# APZ42_026922 Coronin, Daphnia magna [A0A162DA16]

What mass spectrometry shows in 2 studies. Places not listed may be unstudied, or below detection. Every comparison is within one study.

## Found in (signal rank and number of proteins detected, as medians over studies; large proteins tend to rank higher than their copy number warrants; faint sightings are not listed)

gut: rank 1300 of 5000 (1 study)
whole organism: rank 1400 of 2300 (1 study)
whole body: rank 2000 of 4400 (1 study)